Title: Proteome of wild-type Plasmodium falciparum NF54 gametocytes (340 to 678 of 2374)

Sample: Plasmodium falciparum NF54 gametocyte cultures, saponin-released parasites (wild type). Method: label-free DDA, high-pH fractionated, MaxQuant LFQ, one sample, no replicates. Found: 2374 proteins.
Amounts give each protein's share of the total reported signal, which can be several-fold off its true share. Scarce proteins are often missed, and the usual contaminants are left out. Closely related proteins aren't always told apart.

rank,gene name,accession,protein name,amount (%)
340,PF14_0615,Q8IKJ0,V-type proton ATPase subunit,0.036
341,PFB0835c,O96259,HotDog ACOT-type domain-containing protein,0.035
342,PFL1745c,Q8I562,Clustered-asparagine-rich protein,0.035
343,PFD0950w,Q76NN6,"Ran-specific GTPase-activating protein 1, putative",0.035
344,PFI1670c,Q8I2H3,"V-type proton ATPase subunit E, putative",0.035
345,PFL0160w,Q8I613,Signal recognition particle subunit SRP14,0.035
346,PF13_0242,Q8I6T2,Isocitrate dehydrogenase,0.035
347,PF07_0080,Q8IBQ5,"40S ribosomal protein S10, putative",0.034
348,PFI0605c,Q8I328,"Alkaline phosphatase, putative",0.034
349,PfPDI-9,Q8I2V9,Protein disulfide isomerase,0.034
350,CDPK1,P62344,Calcium-dependent protein kinase 1,0.034
351,MAL8P1.64,Q8IB25,Cleavage and polyadenylation specificity factor subunit 2,0.034
352,PFD1060w,Q8IFP1,"Pre-mRNA-splicing helicase BRR2, putative",0.034
353,GMPS,Q8IJR9,GMP synthase [glutamine-hydrolyzing],0.034
354,PFD0680c,Q8I1U8,Ubiquitin carboxyl-terminal hydrolase,0.033
355,MAL7P1.94,Q8IBR6,Prefoldin subunit 3,0.033
356,PF08_0039,Q8IB51,"60S ribosomal protein L22, putative",0.033
357,GluPho,Q8IKU0,Bifunctional glucose-6-phosphate 1-dehydrogenase/6-phosphogluconolactonase,0.033
358,PFB0550w,O96203,Eukaryotic peptide chain release factor subunit 1,0.033
359,FKBP35,Q8I4V8,Peptidyl-prolyl cis-trans isomerase FKBP35,0.033
360,PFE0060w,Q8I488,Parasite-infected erythrocyte surface protein,0.033
361,PF08_0099,Q8IAT5,"Acyl-CoA binding protein, putative",0.033
362,PF11_0186,Q8III8,Uncharacterized protein,0.033
363,PF11_0303,Q8II71,"26S proteasome regulatory subunit RPN7, putative",0.032
364,PF14_0191,Q8ILQ3,eIF3h_C domain-containing protein,0.032
365,PFF1415c,C6KTC7,"DnaJ protein, putative",0.032
366,PFI1270w,Q8I2Q0,"Parasitophorous vacuolar protein 5, putative",0.032
367,PF11_0049,Q8IIW4,"CCR4-NOT transcription complex subunit 1, putative",0.032
368,PFD0265w,Q8I1X5,"Pre-mRNA-processing-splicing factor 8, putative",0.032
369,PFE0155w,Q8I469,Origin recognition complex subunit 1,0.032
370,PFA_0510w,Q8I240,"Bromodomain protein, putative",0.032
371,PF13_0130,Q8IE84,"V-type proton ATPase subunit G, putative",0.031
372,PFI0370c,Q8I374,"Proteasome activator 28 subunit beta, putative",0.031
373,MAL8P1.156,Q8IAL6,Mannose-6-phosphate isomerase,0.031
374,PF11_0097,Q8IIR8,Succinate--CoA ligase,0.031
375,MAL7P1.67,C0H4M7,Transmembrane protein,0.031
376,PFC0395w,O77330,"Asparagine synthetase [glutamine-hydrolyzing], putative",0.03
377,PFF0580w,C6KSW3,"Lsm12, putative",0.03
378,PFC0290w,O97248,"40S ribosomal protein S23, putative",0.03
379,PFE0850c,Q8I3T8,"60S ribosomal protein L12, putative",0.03
380,PFE0350c,Q8I431,60S ribosomal protein L4,0.03
381,PF14_0344,Q8ILA1,Translocon component PTEX150,0.03
382,PF10_0120,Q8IJS2,"Cytochrome b-c1 complex subunit 7, putative",0.03
383,PF08_0076,Q8IAX5,"40S ribosomal protein S16, putative",0.03
384,PFF0835w,C6KT13,Nuclear segregation protein,0.03
385,PF3D7_1327000,A0A5K1K8S6,Uncharacterized protein,0.029
386,PFF0865w,C6KT19,Histone H3,0.029
387,PFI0895c,Q8I2X0,"Eukaryotic translation initiation factor 3 subunit F, putative",0.029
388,PFI0830c,Q8I2Y3,Merozoite organizing protein,0.029
389,Adss,Q8IDF6,Adenylosuccinate synthetase,0.029
390,PfHMGB2,Q8IB14,High mobility group protein B2,0.029
391,PF08_0045,Q8I6S5,Oxoglutarate dehydrogenase (succinyl-transferring),0.029
392,Rab7,C0H516,Ras-related protein RAB7,0.029
393,PF11_0213,Q8IIG1,Uncharacterized protein PF3D7_1120600,0.029
394,PFF1020c,C6KT49,Uncharacterized protein,0.029
395,PF11_0412,Q8IHW4,V-type proton ATPase subunit F,0.028
396,PFL0340w,Q8I5X7,Uncharacterized protein,0.028
397,PF13_0354,Q8ID31,Alanine--tRNA ligase,0.028
398,PF10_0126,Q8IJR6,Autophagy-related protein 18,0.028
399,PFB0895c,O96271,Replication factor C subunit 1,0.028
400,PF13_0275,Q8IDG9,Uncharacterized protein,0.028
401,CDPK4,Q8IBS5,Calcium-dependent protein kinase 4,0.028
402,PF13_0323,Q8ID96,Protein arginine N-methyltransferase,0.028
403,PFI1020c,Q8I2U5,Inosine-5-monophosphate dehydrogenase,0.028
404,PFL0960w,Q8I5L3,Ribulose-phosphate 3-epimerase,0.028
405,PFI1610c,C0H586,"Calcyclin-binding protein, putative",0.028
406,PF13_0315,Q8IDB7,CUGBP Elav-like family member 1,0.027
407,PF11_0196,Q8IIH8,Uncharacterized protein,0.027
408,PF14_0748,Q8IK58,PRESAN domain-containing protein,0.027
409,PF11_0272,Q8IIA2,"40S ribosomal protein S18, putative",0.027
410,PFD0665c,Q8I1V1,"26S protease regulatory subunit 6B, putative",0.027
411,PFI1030c,Q8I2U3,"Ubiquitin-conjugating enzyme E2, putative",0.027
412,MAL13P1.385,C0H5G7,"U4/U6 small nuclear ribonucleoprotein PRP4, putative",0.027
413,PFL1680w,Q8I574,"Splicing factor 3B subunit 3, putative",0.027
414,TMK,Q8I4S1,Thymidylate kinase,0.027
415,PF11_0117,Q8IIQ1,"Replication factor C subunit 5, putative",0.027
416,MAL13P1.106,Q8IEB8,Uncharacterized protein,0.027
417,PFC0735w,O77395,"40S ribosomal protein S15A, putative",0.027
418,MAL7P1.124,Q8IBM1,DUF8019 domain-containing protein,0.027
419,MSP1,Q8I0U8,Merozoite surface protein 1,0.027
420,PFF0920c,C6KT30,FPL domain-containing protein,0.027
421,PF14_0636,Q8IKG9,NOC3p domain-containing protein,0.027
422,PFL0625c,Q8I5S6,Eukaryotic translation initiation factor 3 subunit A,0.027
423,PFE0785c,Q8I3V1,"Glideosome-associated protein 40, putative",0.027
424,PF13_0330,Q8ID85,RuvB-like helicase,0.027
425,PfPP5,Q8IDE7,Protein-serine/threonine phosphatase,0.027
426,PF14_0296,Q8ILE8,"60S ribosomal protein L14, putative",0.027
427,PF14_0567,Q8IKN7,Uncharacterized protein,0.027
428,PF13_0229,Q8IDR8,Aconitate hydratase,0.027
429,RhopH2,C0H571,High molecular weight rhoptry protein 2,0.026
430,PFF1410c,C6KTC6,Nicotinate phosphoribosyltransferase,0.026
431,PFE0185c,Q8I463,60S ribosomal protein L31,0.026
432,PFL0900c,Q8I5M2,Arginyl-tRNA synthetase,0.026
433,PFB0423c,C6S3B4,Sugar phosphate phosphatase,0.026
434,PFE1025c,Q8I3Q6,"Single-stranded DNA-binding protein, putative",0.026
435,PFE1005w,Q8I3R0,"40S ribosomal protein S9, putative",0.026
436,UCH54,Q8IIJ6,Ubiquitin carboxyl-terminal hydrolase UCH54,0.026
437,PFE0780w,Q8I3V2,Uncharacterized protein,0.026
438,PF14_0025,Q8IM66,26S proteasome regulatory subunit RPN6,0.025
439,PFI1545c,Q8I0U7,"Proteasome subunit beta type-6, putative",0.025
440,PFL2005w,Q8I512,"Replication factor C subunit 4, putative",0.025
441,PFD1070w,Q8IFN9,"Eukaryotic initiation factor 4A-III, putative",0.025
442,PF11_0257,Q8IIB7,Ethanolamine kinase,0.025
443,PF11_0447,Q8IHT2,Eukaryotic translation initiation factor 4C,0.025
444,PF3D7_1338900,A0A5K1K8V9,"Serine/threonine protein kinase, putative",0.025
445,PFD0207c,Q8I1Y6,RanBD1 domain-containing protein,0.025
446,PF3D7_1361800,A0A5K1K8J3,Glideosome-associated connector,0.025
447,UFD1,Q8ILR6,"Ubiquitin fusion degradation protein 1, putative",0.025
448,PFC0381c,Q9NLA8,Uncharacterized protein,0.025
449,PFB0220w,O96145,"2-methoxy-6-polyprenyl-1,4-benzoquinol methylase, mitochondrial",0.025
450,TRX1,Q7KQL8,Thioredoxin 1,0.024
451,PFF1095w,C6KT64,Leucyl-tRNA synthetase,0.024
452,MAL7P1.12,Q8IC35,Erythrocyte membrane-associated antigen,0.024
453,RAB5b,Q76NM7,Ras-related protein Rab-5B,0.024
454,PF14_0393,Q8IL56,FACT complex subunit SSRP1,0.024
455,PFC0610c,O97260,RING finger protein RNF1,0.024
456,PF13_0316,Q8IDB0,40S ribosomal protein S15,0.024
457,PFD0670c,Q8I1V0,"Lysine decarboxylase-like protein, putative",0.024
458,PF11_0112,Q8IIQ6,Vacuolar protein sorting-associated protein 35,0.024
459,PFD0770c,C0H4A6,Ribosomal protein L15,0.024
460,PF14_0442,Q8IL08,"Nucleoporin NUP313, putative",0.024
461,MAL13P1.351,C0H5L6,Uncharacterized protein,0.024
462,PFE0885w,Q8I3T1,Eukaryotic translation initiation factor 3 subunit B,0.024
463,PF08_0023,Q8IB92,Uncharacterized protein,0.023
464,PFE1405c,Q8I3I5,Eukaryotic translation initiation factor 3 subunit E,0.023
465,EXP-2,Q8IKC8,Exported protein 2,0.023
466,PFF0330w,C6KSR5,"Coatomer alpha subunit, putative",0.023
467,PF10_0149,A0A143ZZ50,Cysteinyl-tRNA synthetase,0.023
468,P113,Q8ILP3,Surface protein P113,0.023
469,PF13_0170,Q8IE10,Glutamine--tRNA ligase,0.023
470,ETRAMP4,Q8IFM9,Early transcribed membrane protein 4,0.023
471,MAL8P1.40,Q8IB66,"RNA-binding protein, putative",0.023
472,CEN2,Q8IL07,Centrin-2,0.023
473,PF11_0145,Q8IIM5,Glyoxalase I,0.023
474,PF14_0541,Q8IKR1,H(+)-exporting diphosphatase,0.023
475,PFC0820w,O77372,Uncharacterized protein,0.023
476,PF11_0262,Q8IIB2,"ATP synthase F0 subunit b-like protein, putative",0.023
477,PF10_0077,Q8IJW4,Eukaryotic translation initiation factor 3 subunit D,0.022
478,PFE0380c,Q8I426,"Nuclear protein localization protein 4, putative",0.022
479,PFI0720w,Q8I305,"Major facilitator superfamily-related transporter, putative",0.022
480,PFL1785c,Q8I554,Uncharacterized protein,0.022
481,PF14_0301,Q8ILE3,"Voltage-dependent anion-selective channel protein, putative",0.022
482,PFB0595w,O96212,Protein SIS1,0.022
483,PKAr,Q7KQK0,cAMP-dependent protein kinase regulatory subunit,0.022
484,PF14_0038,Q8IM53,"Cytochrome c, putative",0.022
485,MAL13P1.248,Q8IDK8,"Nucleoside diphosphate hydrolase, putative",0.022
486,RhopH3,Q8I395,High molecular weight rhoptry protein 3,0.022
487,PFE0975c,Q8I3R6,40S ribosomal protein S24,0.022
488,PF07_0079,Q8IBQ6,"60S ribosomal protein L11a, putative",0.022
489,PF3D7_1363400,A0A5K1K8W0,"Polyubiquitin binding protein, putative",0.022
490,PF14_0523,Q8IKS9,"Protein phosphatase PPM3, putative",0.022
491,PFF0880c,C6KT22,Uncharacterized protein,0.022
492,RPS3A,O97313,Small ribosomal subunit protein eS1,0.022
493,PF14_0437,Q8IL13,"ATP-dependent RNA helicase DDX5, putative",0.022
494,PFI1365w,Q8I2N1,"Cytochrome c oxidase subunit 5B, putative",0.022
495,PFF1185w,C6KT82,"SNF2 helicase, putative",0.021
496,PF11_0051,Q8IIW2,Phenylalanyl-tRNA synthetase beta subunit,0.021
497,PF13_0171,Q8IE09,"60S ribosomal protein L23, putative",0.021
498,PF08_0020,C0H4Y0,"Ubiquitin conjugation factor E4 B, putative",0.021
499,PFA_0190c,Q8I2A2,Actin-related protein,0.021
500,PFB0705w,O96234,CID domain-containing protein,0.021
501,MAL13P1.475,C0H5M8,PRESAN domain-containing protein,0.021
502,PF08_0113,Q8IAQ8,"V-type proton ATPase subunit a, putative",0.021
503,PFF0290w,C6KSQ7,Elongation of fatty acids protein,0.021
504,PF14_0240,Q8ILK3,60S ribosomal protein L21,0.021
505,PF14_0649,Q8IKF6,"Kelch domain-containing protein, putative",0.021
506,PF14_0477,Q8IKX4,Signal recognition particle 54 kDa protein,0.021
507,MAL13P1.209,C0H5G3,"60S ribosomal protein L18-2, putative",0.021
508,PF07_0040,Q8IBZ2,Prodrug activation and resistance esterase,0.021
509,PF14_0579,Q8IKM5,60S ribosomal protein L27,0.021
510,PF11_0479,Q8IHQ0,Uncharacterized protein,0.021
511,MAL13P1.288,Q8IDB8,"YOP1-like protein, putative",0.021
512,PFI1175c,Q8I2R8,"Polyadenylate-binding protein 2, putative",0.021
513,PFB0200c,O96142,Aspartate aminotransferase,0.021
514,TSN,Q8II01,Tudor staphylococcal nuclease,0.021
515,PFL1920c,Q8I527,Hydroxyethylthiazole kinase,0.02
516,PF11_0396,Q8IHY0,Protein phosphatase PPM2,0.02
517,PF14_0357,Q8IL89,"Succinyl-CoA ligase, putative",0.02
518,PFE1400c,Q8I3I6,AP complex subunit beta,0.02
519,ASL,Q7KWJ4,Adenylosuccinate lyase,0.02
520,PFL2345c,Q8I4U5,"26S protease regulatory subunit 8, putative",0.02
521,PF10_0043,Q8IJZ7,"60S ribosomal protein L13, putative",0.02
522,PF14_0046,Q8IM45,Uncharacterized protein,0.02
523,PFL0285w,Q8I5Y8,Targeted glyoxalase II,0.02
524,PFD0725c,Q8I1T8,ATPase ASNA1 homolog,0.02
525,Rab6,Q8IHR8,Ras-related protein Rab-6,0.02
526,PF13_0326,Q8ID92,Cofilin/actin-depolymerizing factor homolog 2,0.02
527,MAL7P1.38,C0H4M6,"Regulator of chromosome condensation, putative",0.02
528,VPS26,Q8I4T1,Vacuolar protein sorting-associated protein 26,0.02
529,PF14_0020,Q8IM71,Choline kinase,0.02
530,PF10_0158,Q8IJN4,"Rab3 GTPase-activating protein non-catalytic subunit, putative",0.02
531,PFD0895c,Q8I1Q2,Trafficking protein particle complex subunit,0.02
532,PFD0525w,Q9U0I2,Hsp70 nucleotide exchange factor FES1,0.02
533,PF14_0647,Q8IKF8,"Rab GTPase activator, putative",0.02
534,PFL1545c,Q8I0V3,60 kDa chaperonin,0.02
535,PFF0505c,C6KSU9,"RNA-binding protein 25, putative",0.02
536,PfACS12,C6KT35,Acyl-CoA synthetase,0.019
537,PfCEN1,Q8I272,Centrin-1,0.019
538,GR,O15770,Glutathione reductase,0.019
539,PFA_0145c,Q8I2B1,Aspartyl-tRNA synthetase,0.019
540,PFD0660w,Q8I1V2,Phosphoglucomutase-2,0.019
541,PFA_0255c,Q8I289,"Heptatricopeptide repeat and RAP domain-containing protein, putative",0.019
542,PfCK2beta2,Q8IDR5,Casein kinase II subunit beta,0.019
543,MAL8P1.122,Q8IAS1,"Ubiquitin regulatory protein, putative",0.019
544,PF14_0230,Q8ILL3,"60S ribosomal protein L5, putative",0.019
545,PF3D7_1206900,A0A143ZZF4,Uncharacterized protein,0.019
546,PFI0165c,Q8I3B4,"ATP-dependent RNA helicase DDX60, putative",0.019
547,PFF0345w,C6KSR8,"Translation initiation factor IF-2, putative",0.019
548,PFB0795w,O96252,ATP synthase subunit alpha,0.019
549,PF11_0258,Q8IIB6,GrpE protein homolog,0.019
550,MAL8P1.163,Q8IAK5,PRESAN domain-containing protein,0.019
551,PF11_0310,Q8II64,"Major facilitator superfamily-related transporter, putative",0.019
552,PFC0150w,O77317,Phosphatidate phosphatase,0.019
553,PFF1085a,C0H4H6,"Cytochrome b-c1 complex subunit 9, putative",0.019
554,PFL1880w,Q8I535,Acyl-CoA synthetase,0.019
555,PFE0445c,Q8I0X0,"Alpha-soluble NSF attachment protein, putative",0.019
556,PF08_0081,C0H4U5,Uncharacterized protein,0.018
557,PF10_0040,Q8IK00,Exonuclease 1,0.018
558,PFE0870w,Q8I3T4,FACT complex subunit,0.018
559,MAL13P1.172,C0H5F2,AMMECR1 domain-containing protein,0.018
560,PF3D7_1340600,A0A5K1K8J0,"RNA lariat debranching enzyme, putative",0.018
561,PF14_0699,Q8IKA7,"GTPase-activating protein, putative",0.018
562,PF08_0089,Q8IAV6,"Proteasome activator complex subunit 4, putative",0.018
563,TRXR,P61076,Thioredoxin reductase,0.018
564,PF14_0280,Q8ILG3,Serine/threonine-protein phosphatase 2A activator,0.018
565,PFL0595c,Q8I5T2,Glutathione peroxidase,0.018
566,GK,Q8IDI4,Glycerol kinase,0.018
567,MAL7P1.110,Q8IBP3,Inosine triphosphate pyrophosphatase,0.018
568,PFL2505c,Q8I4R5,Rhoptry neck protein 3,0.018
569,PfVAMP8,Q8IET3,"SNARE protein, putative",0.018
570,CAM,P62203,Calmodulin,0.018
571,PF11_0437,Q8IHU0,60S ribosomal protein L28,0.018
572,PFC0300c,O97250,"60S ribosomal protein L7, putative",0.018
573,PFC0255c,O97241,"Ubiquitin-conjugating enzyme E2, putative",0.018
574,Rab11a,Q76NM4,Ras-related protein Rab-11A,0.018
575,PF3D7_1326300,A0A5K1K940,"RNA-binding protein, putative",0.018
576,PF13_0014,Q8IET7,40S ribosomal protein S7,0.018
577,PFI0365w,Q8I375,"Translation initiation factor SUI1, putative",0.018
578,PFI1085w,Q8I2T2,"Ubiquitin-like protein, putative",0.018
579,PFE1445c,Q8I3H7,T-cell immunomodulatory protein homolog,0.018
580,PF11_0404,Q8IHX2,"AP2 domain transcription factor, putative",0.018
581,PF14_0570,Q8IKN4,NAD(P)H-hydrate epimerase,0.018
582,PF3D7_1334200,A0A5K1K963,"Chaperone binding protein, putative",0.018
583,PFI1770w,Q8I2F4,PRESAN domain-containing protein,0.018
584,PF13_0228,Q8IDR9,40S ribosomal protein S6,0.017
585,PFI0735c,Q8I302,Type II NADH:ubiquinone oxidoreductase,0.017
586,PF14_0174,Q8ILS0,"H/ACA ribonucleoprotein complex subunit 4, putative",0.017
587,MAL13P1.294,C0H5I9,"GTP-binding protein, putative",0.017
588,Sec31p,O96221,Protein transport protein SEC31,0.017
589,PFE1105c,Q8I3P2,Uncharacterized protein,0.017
590,RTCB,Q8IIU6,RNA-splicing ligase RtcB homolog,0.017
591,PFI0465c,Q8I356,Uncharacterized protein,0.017
592,rab18,Q7K6B0,Ras-related protein Rab-18,0.017
593,cGloII,C0H490,Cytosolic glyoxalase II,0.017
594,MAL7P1.178,C0H4Q4,"Alpha/beta hydrolase, putative",0.017
595,PF11_0127,Q8IIP2,Protein kinase domain-containing protein,0.017
596,PFE1350c,Q8I3J4,"Ubiquitin-conjugating enzyme E2 N, putative",0.017
597,PF13_0204,Q8IDW4,"Nuclear movement protein, putative",0.017
598,PF14_0167,Q8ILS7,"Prefoldin subunit 2, putative",0.017
599,PFI1590c,Q8I2I8,"Importin alpha re-exporter, putative",0.017
600,PF07_0059,Q8IBV0,4-nitrophenylphosphatase,0.017
601,PF14_0657,Q8IKE8,"Zinc finger protein, putative",0.017
602,PFL0565w,Q7KQK3,Heat shock protein DNAJ homologue Pfj4,0.017
603,PF3D7_1110700,A0A143ZXR3,"Actin-like protein, putative",0.017
604,PF14_0146,Q8ILU8,"Small nuclear ribonucleoprotein-associated protein B, putative",0.017
605,PFC1065w,O97306,Uncharacterized protein,0.017
606,PFL0460w,Q8I5V6,"U6 snRNA-associated Sm-like protein LSm7, putative",0.017
607,MAL8P1.83,Q8IAZ3,Eukaryotic translation initiation factor 3 subunit G,0.017
608,PfSBP1,Q8I487,Skeleton-binding protein 1,0.016
609,PFL1790w,Q8I553,SUMO-activating enzyme subunit,0.016
610,PFI0655c,Q8I318,EFP domain-containing protein,0.016
611,MAL13P1.130,Q8IE80,Glideosome associated protein with multiple membrane spans 1,0.016
612,PF14_0563,Q8IKP1,ATP-dependent RNA helicase DBP5,0.016
613,PFD0685c,Q8I1U7,Structural maintenance of chromosomes protein 3 homolog,0.016
614,PF3D7_1322800,A0A5K1K836,Uncharacterized protein,0.016
615,PF14_0428,Q8IL22,Histidine--tRNA ligase,0.016
616,PF10_0323,Q8IJ76,Early transcribed membrane protein 10.2,0.016
617,DHFS-FPGS,Q8IE69,Dihydrofolate synthase/folylpolyglutamate synthase,0.016
618,PF14_0295,Q8ILE9,Succinate--CoA ligase,0.016
619,PFI1310w,Q8I2P2,"Glutamine-dependent NAD(+) synthetase, putative",0.016
620,PFB0410c,O96176,"Patatin-like phospholipase, putative",0.016
621,PF11_0476,Q8IHQ3,Leucine-rich repeat protein,0.016
622,MAL8P1.79,C0H4U9,"EF-hand calcium-binding domain-containing protein, putative",0.016
623,PfCpn20,Q8IDZ8,20 kDa chaperonin,0.016
624,PF3D7_0316600,O77389,Formate-nitrite transporter,0.016
625,PF13_0205,Q8IDW3,Tryptophanyl-tRNA synthetase,0.016
626,PF13_0273,Q8IDH3,"Intron-binding protein aquarius, putative",0.016
627,PFC0270w,O97244,Activator of Hsp90 ATPase,0.016
628,PF3D7_0623500,C6KT71,Superoxide dismutase [Fe],0.016
629,PF3D7_1315900,A0A5K1K8Q1,Exportin-T,0.016
630,PF08_0031,Q8IB73,Dicarboxylate/tricarboxylate carrier,0.015
631,PF13_0301,Q8IDD9,E2 ubiquitin-conjugating enzyme,0.015
632,PF11_0266a,C6S3G9,Uncharacterized protein,0.015
633,PF10_0195a,C6S3D2,Dynein light chain roadblock,0.015
634,PFC0140c,O77313,Vesicle-fusing ATPase,0.015
635,PFD0945c,Q8I1P2,Uncharacterized protein,0.015
636,PF10_0320a,C6S3E1,Protein phosphatase 1 regulatory subunit 22,0.015
637,PF14_0196,Q8ILP8,"Myosin-specific chaperone UNC, putative",0.015
638,PFE1035c,C0H4F3,Bis(5-nucleosyl)-tetraphosphatase [asymmetrical],0.015
639,MAL7P1.162,Q8IBG1,Dynein heavy chain-like protein 1,0.015
640,MAL13P1.344,Q8I6Z4,"ABC transporter E family member 1, putative",0.015
641,PF10_0103,Q8IJT9,Eukaryotic translation initiation factor 2 subunit beta,0.015
642,PF11_0071,Q8IIU3,RuvB-like helicase,0.015
643,PFA_0410w,Q8I259,Uncharacterized protein,0.015
644,PF10_0144,Q8IJP8,Prohibitin,0.015
645,PF07_0066,Q8IBU0,"RNA-binding protein, putative",0.015
646,PF14_0065,Q8IM26,Glideosome associated protein with multiple membrane spans 3,0.015
647,PF07_0024,Q8IC15,"Inositol-phosphate phosphatase, putative",0.015
648,PF11_0503,Q8IHN7,PRESAN domain-containing protein,0.015
649,PFB0840w,O96260,"Replication factor C subunit 2, putative",0.015
650,PFL1980c,Q8I517,Uncharacterized protein,0.015
651,PFE0510c,Q8I401,"Stripes inner membrane complex protein, putative",0.015
652,PF14_0089,Q8IM04,Uncharacterized protein PF3D7_1409200,0.015
653,PF3D7_1316500,A0A5K1K8A8,"Pre-mRNA-processing factor 40, putative",0.015
654,PF14_0375,Q8IL73,"Cytochrome c oxidase subunit ApiCOX26, putative",0.015
655,Cpn10,Q8I5Q3,10 kDa chaperonin,0.015
656,Rab1a,Q8I3W9,Ras-related protein Rab-1A,0.015
657,PFC0500w,O77349,"ATP synthase F0 subunit d-like protein, putative",0.015
658,PFF1085c,C6KT62,16S rRNA (uracil(1498)-N(3))-methyltransferase,0.015
659,PF14_0697,Q8IKA9,Dihydroorotase,0.014
660,PF14_0102,Q8ILZ1,Rhoptry-associated protein 1,0.014
661,PF14_0237,Q8ILK6,Uncharacterized protein,0.014
662,PF13_0345,Q8I6T0,"Aminomethyltransferase, mitochondrial, putative",0.014
663,PF11_0332,Q8II42,"Nucleic acid binding protein, putative",0.014
664,PF14_0125,Q8ILW8,Deoxyhypusine synthase,0.014
665,PFL1940w,Q8I523,"3-hydroxyisobutyryl-coenzyme A hydrolase, putative",0.014
666,PF13_0174,Q8IE05,"Trafficking protein particle complex subunit 2, putative",0.014
667,PFL2140c,Q8I4Y5,ADP-ribosylation factor GTPase-activating protein,0.014
668,MAL8P1.4,Q8IBD2,PRESAN domain-containing protein,0.014
669,PF11_0086,Q8IIS9,"Polyadenylate-binding protein-interacting protein 1, putative",0.014
670,PF13_0034,Q8IEP9,V-type proton ATPase subunit H,0.014
671,PF14_0364,Q8IL83,"Cleavage and polyadenylation specificity factor subunit 3, putative",0.014
672,PF08_0032,Q8IB72,"DnaJ protein, putative",0.014
673,MAL13P1.395,C0H5G9,"TLD domain-containing protein, putative",0.014
674,PFA_0550w,B9ZSI9,Uncharacterized protein,0.014
675,PF08_0129,Q8IAM8,Serine/threonine-protein phosphatase,0.014
676,PF11_0295,Q8II79,Bifunctional farnesyl/geranylgeranyl diphosphate synthase,0.014
677,PFI1695c,Q8I2G9,"U2 small nuclear ribonucleoprotein B, putative",0.014
678,MAL13P1.52,Q8IEK8,"Tetratricopeptide repeat protein, putative",0.014